**Small molecules identified in seeds of the opium poppy (Papaver somniferum)**

Poppy seeds sold as food were extracted with ethanol and analysed by reversed-phase liquid chromatography with tandem mass spectrometry in positive ion mode. The opium poppy makes benzylisoquinoline alkaloids in its latex, and traces can end up on the seeds during harvest. Compounds were named by matching fragmentation spectra to reference libraries.

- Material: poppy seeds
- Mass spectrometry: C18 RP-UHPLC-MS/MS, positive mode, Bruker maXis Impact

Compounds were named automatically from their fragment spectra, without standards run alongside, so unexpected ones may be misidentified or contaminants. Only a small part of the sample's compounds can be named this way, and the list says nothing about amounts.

- Codeine
- Feruloyltyramine
- Glycerophosphocholine
- Laudanosine
- Phenylalanine
- Reticuline
- Tryptophan

Codeine, reticuline and laudanosine are all benzylisoquinoline alkaloids; reticuline is the branch-point precursor of the morphinan pathway that leads to codeine. Feruloyltyramine is a phenolic amide common in plant tissues.